Title: Cytochrome c-type biogenesis protein CcmF (ccmF) in Escherichia coli

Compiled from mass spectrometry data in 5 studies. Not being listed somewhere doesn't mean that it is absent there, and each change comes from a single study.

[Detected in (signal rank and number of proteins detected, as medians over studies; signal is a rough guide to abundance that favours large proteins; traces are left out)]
cultured cells — rank 1700 of 2600 (3 studies, 1500 to 1800)

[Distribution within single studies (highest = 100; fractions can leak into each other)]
fractions of cultured cells: membrane vesicles, gradient fraction 4 100, membrane vesicles, gradient fraction 3 84, membrane vesicles, gradient fraction 5 81, membrane vesicles, gradient fraction 6 66, down to membrane vesicles 33

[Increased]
nitroxoline-resistant mutant M7 vs wild type [Escherichia coli ATCC 25922 grown to early stationary phase in Mueller-Hinton broth]: 1.7× (n=4)

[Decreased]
fur deletion vs wild type, anaerobic growth [uropathogenic Escherichia coli CFT073 cells grown in MOPS glucose minimal medium]: 1.9× (n=3)
aerobic vs anaerobic growth, wild type [uropathogenic Escherichia coli CFT073 cells grown in MOPS glucose minimal medium]: 3× (n=3)
5x rnpA49 amplification vs rnpA49 parent, both at 30 C [Escherichia coli K-12 MG1655 cultures]: 1.5× (n=2)